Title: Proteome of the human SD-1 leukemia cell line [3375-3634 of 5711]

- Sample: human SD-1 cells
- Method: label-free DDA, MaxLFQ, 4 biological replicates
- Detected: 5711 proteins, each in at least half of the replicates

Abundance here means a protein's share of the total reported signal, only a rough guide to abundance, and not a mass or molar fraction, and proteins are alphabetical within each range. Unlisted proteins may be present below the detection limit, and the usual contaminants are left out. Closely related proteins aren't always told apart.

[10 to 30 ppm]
gene	description
AACS	Acetoacetyl-CoA synthetase
ACBD6	Acyl-CoA-binding domain-containing protein 6
AFTPH	Aftiphilin
AKT1	RAC-alpha serine/threonine-protein kinase
ALDH2	Aldehyde dehydrogenase, mitochondrial
ALG5	Dolichyl-phosphate beta-glucosyltransferase
ANAPC5	Anaphase-promoting complex subunit 5
ANKFY1	Rabankyrin-5
APAF1	Apoptotic protease-activating factor 1
ARFGAP3	ADP-ribosylation factor GTPase-activating protein 3
ARFIP2	Arfaptin-2
ARHGEF18	Rho guanine nucleotide exchange factor 18
ARMCX3	Armadillo repeat-containing X-linked protein 3
ASAH1	Acid ceramidase
ASPSCR1	Tether containing UBX domain for GLUT4
ATAD3B	ATPase family AAA domain-containing protein 3B
ATM	Serine-protein kinase ATM
ATP6V1F	V-type proton ATPase subunit F
AVEN	Cell death regulator Aven
BABAM1	BRISC and BRCA1-A complex member 1
BAZ2A	Bromodomain adjacent to zinc finger domain protein 2A
BCAP29	B-cell receptor-associated protein 29
BECN1	Beclin-1
BLM	RecQ-like DNA helicase BLM
BLNK	B-cell linker protein
BRD3	Bromodomain-containing protein 3
BTLA	B- and T-lymphocyte attenuator
C8orf33	UPF0488 protein C8orf33
CAMK2G	Calcium/calmodulin-dependent protein kinase type II subunit gamma
CAMSAP1	Calmodulin-regulated spectrin-associated protein 1
CASP8	Caspase-8
CCNA2	Cyclin-A2
CD19	B-lymphocyte antigen CD19
CD300A	CMRF35-like molecule 8
CD79A	B-cell antigen receptor complex-associated protein alpha chain
CDC20	Cell division cycle protein 20 homolog
CDC42BPA	Serine/threonine-protein kinase MRCK alpha
CDS2	Phosphatidate cytidylyltransferase 2
CEND1	Cell cycle exit and neuronal differentiation protein 1
CENPV	Centromere protein V
CETN3	Centrin-3
CFDP1	Craniofacial development protein 1
CGAS	Cyclic GMP-AMP synthase
CGGBP1	CGG triplet repeat-binding protein 1
CHCHD2/CHCHD2P9	Coiled-coil-helix-coiled-coil-helix domain-containing protein 2
CHD7	Chromodomain-helicase-DNA-binding protein 7
CHD8	Chromodomain-helicase-DNA-binding protein 8
CHEK1	Serine/threonine-protein kinase Chk1
CHTF18	Chromosome transmission fidelity protein 18 homolog
CIAO3	Cytosolic iron-sulfur assembly component 3
CNNM4	Metal transporter CNNM4
CNOT10	CCR4-NOT transcription complex subunit 10
CNOT11	CCR4-NOT transcription complex subunit 11
COA6	Cytochrome c oxidase assembly factor 6 homolog
COG5	Conserved oligomeric Golgi complex subunit 5
CRELD2	Protein disulfide isomerase CRELD2
CTTN	Src substrate cortactin
DACH1	Dachshund homolog 1
DCTD	Deoxycytidylate deaminase
DDX49	Probable ATP-dependent RNA helicase DDX49
DGKZ	Diacylglycerol kinase zeta
DHCR24	Delta(24)-sterol reductase
DHPS	Deoxyhypusine synthase
DHX33	ATP-dependent RNA helicase DHX33
DNAJC1	DnaJ homolog subfamily C member 1
DNAJC17	DnaJ homolog subfamily C member 17
DNAJC5	DnaJ homolog subfamily C member 5
DNPH1	5-hydroxymethyl-dUMP N-hydrolase
DOCK11	Dedicator of cytokinesis protein 11
DUSP12	Dual specificity protein phosphatase 12
DUSP23	Dual specificity protein phosphatase 23
DYNC1LI2	Cytoplasmic dynein 1 light intermediate chain 2
EEF2K	Eukaryotic elongation factor 2 kinase
EIF4E2	Eukaryotic translation initiation factor 4E type 2
ELOVL5	Very long chain fatty acid elongase 5
EPS8	Epidermal growth factor receptor kinase substrate 8
ERBIN	Erbin
ERGIC3	Endoplasmic reticulum-Golgi intermediate compartment protein 3
ERICH5	Glutamate-rich protein 5
EVL	Ena/VASP-like protein
F11R	Junctional adhesion molecule A
FASTKD5	FAST kinase domain-containing protein 5, mitochondrial
FBXO22	F-box only protein 22
FCHSD2	F-BAR and double SH3 domains protein 2
FCRLA	Fc receptor-like A
FGD3	FYVE, RhoGEF and PH domain-containing protein 3
FMR1	Fragile X messenger ribonucleoprotein 1
FNTB	Protein farnesyltransferase subunit beta
FXR2	RNA-binding protein FXR2
FYTTD1	UAP56-interacting factor
GABPB1	GA-binding protein subunit beta-1
GATD1	Glutamine amidotransferase-like class 1 domain-containing protein 1
GCFC2	Intron Large complex component GCFC2
GDE1	Glycerophosphodiester phosphodiesterase 1
GGA1	ADP-ribosylation factor-binding protein GGA1
GINS4	DNA replication complex GINS protein SLD5
GLA	Alpha-galactosidase A
GNG2	Guanine nucleotide-binding protein G(I)/G(S)/G(O) subunit gamma-2
GPATCH8	G patch domain-containing protein 8
GTF2E1	General transcription factor IIE subunit 1
HLA-E	HLA class I histocompatibility antigen, alpha chain E
HPF1	Histone PARylation factor 1
HPS6	BLOC-2 complex member HPS6
HS2ST1	Heparan sulfate 2-O-sulfotransferase 1
HSBP1	Heat shock factor-binding protein 1
HSF1	Heat shock factor protein 1
HTRA2	Serine protease HTRA2, mitochondrial
ICAM2	Intercellular adhesion molecule 2
INTS14	Integrator complex subunit 14
INTS6	Integrator complex subunit 6
INTS7	Integrator complex subunit 7
IRF2BPL	Probable E3 ubiquitin-protein ligase IRF2BPL
ITCH	E3 ubiquitin-protein ligase Itchy homolog
KBTBD8	Kelch repeat and BTB domain-containing protein 8
KDELR2	ER lumen protein-retaining receptor 2
KIF13B	Kinesin-like protein KIF13B
KIF20A	Kinesin-like protein KIF20A
LAPTM5	Lysosomal-associated transmembrane protein 5
LIN7A	Protein lin-7 homolog A
LIN7C	Protein lin-7 homolog C
LMF2	Lipase maturation factor 2
LRWD1	Leucine-rich repeat and WD repeat-containing protein 1
LTN1	E3 ubiquitin-protein ligase listerin
MAPK3	Mitogen-activated protein kinase 3
MAPRE2	Microtubule-associated protein RP/EB family member 2
MAX	Protein max
MCM3AP	Germinal-center associated nuclear protein
MECR	Enoyl-[acyl-carrier-protein] reductase, mitochondrial
MED16	Mediator of RNA polymerase II transcription subunit 16
METTL26	Methyltransferase-like 26
MGAT2	Alpha-1,6-mannosyl-glycoprotein 2-beta-N-acetylglucosaminyltransferase
MIF4GD	MIF4G domain-containing protein
MIOS	GATOR2 complex protein MIOS
MLKL	Mixed lineage kinase domain-like protein
MRM1	rRNA methyltransferase 1, mitochondrial
MRPL22	Large ribosomal subunit protein uL22m
MRPL54	Large ribosomal subunit protein mL54
MRPL55	Large ribosomal subunit protein mL55
MT-ATP8	ATP synthase F(0) complex subunit 8
MTMR6	Phosphatidylinositol-3,5-bisphosphate 3-phosphatase MTMR6
NADK2	NAD kinase 2, mitochondrial
NAGA	Alpha-N-acetylgalactosaminidase
NDC1	Nucleoporin NDC1
NLE1	Notchless protein homolog 1
NSRP1	Nuclear speckle splicing regulatory protein 1
NT5DC2	5'-nucleotidase domain-containing protein 2
NUDT19	Acyl-coenzyme A diphosphatase NUDT19
ORC4	Origin recognition complex subunit 4
ORC5	Origin recognition complex subunit 5
PAAF1	Proteasomal ATPase-associated factor 1
PARP4	Protein mono-ADP-ribosyltransferase PARP4
PAXIP1	PAX-interacting protein 1
PCYT2	Ethanolamine-phosphate cytidylyltransferase
PDCD2L	Programmed cell death protein 2-like
PEX11B	Peroxisomal membrane protein 11B
PI4KB	Phosphatidylinositol 4-kinase beta
PIP4K2C	Phosphatidylinositol 5-phosphate 4-kinase type-2 gamma
PIP5K1A	Phosphatidylinositol 4-phosphate 5-kinase type-1 alpha
PISD	Phosphatidylserine decarboxylase proenzyme, mitochondrial
PLEKHA2	Pleckstrin homology domain-containing family A member 2
PLEKHF1	Pleckstrin homology domain-containing family F member 1
PLEKHF2	Pleckstrin homology domain-containing family F member 2
PNKP	Bifunctional polynucleotide phosphatase/kinase
POGLUT3	Protein O-glucosyltransferase 3
PPFIA1	Liprin-alpha-1
PPP6R2	Serine/threonine-protein phosphatase 6 regulatory subunit 2
PRCC	Proline-rich protein PRCC
PREX1	Phosphatidylinositol 3,4,5-trisphosphate-dependent Rac exchanger 1 protein
PRKAB1	5'-AMP-activated protein kinase subunit beta-1
PRPF39	Pre-mRNA-processing factor 39
PXK	PX domain-containing protein kinase-like protein
QDPR	Dihydropteridine reductase
QRSL1	Glutamyl-tRNA(Gln) amidotransferase subunit A, mitochondrial
QTRT2	Queuine tRNA-ribosyltransferase accessory subunit 2
RAB3D	Ras-related protein Rab-3D
RABGEF1	Rab5 GDP/GTP exchange factor
RABGGTB	Geranylgeranyl transferase type-2 subunit beta
RAD23A	UV excision repair protein RAD23 homolog A
RAP1A	Ras-related protein Rap-1A
RASA1	Ras GTPase-activating protein 1
RBBP9	Serine hydrolase RBBP9
RBIS	Ribosomal biogenesis factor
RCOR1	REST corepressor 1
RDH13	Retinol dehydrogenase 13
RIDA	2-iminobutanoate/2-iminopropanoate deaminase
RING1	E3 ubiquitin-protein ligase RING1
RIOK2	Serine/threonine-protein kinase RIO2
RNASEL	2-5A-dependent ribonuclease
RRAGA/RRAGB	Ras-related GTP-binding protein A
RSBN1L	Lysine-specific demethylase RSBN1L
RTN1	Reticulon-1
RUNX3	Runt-related transcription factor 3
SCLY	Selenocysteine lyase
SEPTIN8	Septin-8
SFXN4	Sideroflexin-4
SHC1	SHC-transforming protein 1
SHCBP1	SHC SH2 domain-binding protein 1
SLBP	Histone RNA hairpin-binding protein
SLC2A1	Solute carrier family 2, facilitated glucose transporter member 1
SLC38A1	Sodium-coupled neutral amino acid symporter 1
SLC4A2	Anion exchange protein 2
SLU7	Pre-mRNA-splicing factor SLU7
SNF8	Vacuolar-sorting protein SNF8
SNX11	Sorting nexin-11
SOAT1	Sterol O-acyltransferase 1
SP140	Nuclear body protein SP140
SQLE	Squalene monooxygenase
STRN4	Striatin-4
STX18	Syntaxin-18
TAF6	Transcription initiation factor TFIID subunit 6
TBC1D10B	TBC1 domain family member 10B
TCF3	Transcription factor E2-alpha
TEX2	Testis-expressed protein 2
TFDP1	Transcription factor Dp-1
THG1L	Probable tRNA(His) guanylyltransferase
THNSL1	Threonine synthase-like 1
TIFA	TRAF-interacting protein with FHA domain-containing protein A
TIMMDC1	Complex I assembly factor TIMMDC1, mitochondrial
TMED8	Protein TMED8
TNFAIP8L2	Tumor necrosis factor alpha-induced protein 8-like protein 2
TNFRSF13B	Tumor necrosis factor receptor superfamily member 13B
TNIK	TRAF2 and NCK-interacting protein kinase
TOM1	Target of Myb1 membrane trafficking protein
TRABD	TraB domain-containing protein
TRADD	Tumor necrosis factor receptor type 1-associated DEATH domain protein
TRAF2	TNF receptor-associated factor 2
TRAPPC12	Trafficking protein particle complex subunit 12
TRAPPC5	Trafficking protein particle complex subunit 5
TRIM56	E3 ubiquitin-protein ligase TRIM56
TRIM65	E3 ubiquitin-protein ligase TRIM65
TST	Thiosulfate sulfurtransferase
TUBB4A	Tubulin beta-4A chain
TUT1	Speckle targeted PIP5K1A-regulated poly(A) polymerase
TUT7	Terminal uridylyltransferase 7
TXNL4A	Thioredoxin-like protein 4A
TXNRD2	Thioredoxin reductase 2, mitochondrial
UBE2H	Ubiquitin-conjugating enzyme E2 H
UBL4A	Ubiquitin-like protein 4A
UBR2	E3 ubiquitin-protein ligase UBR2
UQCC1	Ubiquinol-cytochrome c reductase complex assembly factor 1
UQCC2	Ubiquinol-cytochrome c reductase complex assembly factor 2
URI1	Unconventional prefoldin RPB5 interactor 1
URM1	Ubiquitin-related modifier 1
USP36	Ubiquitin carboxyl-terminal hydrolase 36
USP4	Ubiquitin carboxyl-terminal hydrolase 4
USP8	Ubiquitin carboxyl-terminal hydrolase 8
VPS13D	Intermembrane lipid transfer protein VPS13D
VPS36	Vacuolar protein-sorting-associated protein 36
VPS45	Vacuolar protein sorting-associated protein 45
VPS51	Vacuolar protein sorting-associated protein 51 homolog
VPS53	Vacuolar protein sorting-associated protein 53 homolog
WDR48	WD repeat-containing protein 48
WDR91	WD repeat-containing protein 91
XRN1	5'-3' exoribonuclease 1
ZC3HAV1L	Zinc finger CCCH-type antiviral protein 1-like
ZMAT2	Zinc finger matrin-type protein 2
ZMIZ1	Zinc finger MIZ domain-containing protein 1
ZNF148	Zinc finger protein 148
ZNF512	Zinc finger protein 512
ZZEF1	Zinc finger ZZ-type and EF-hand domain-containing protein 1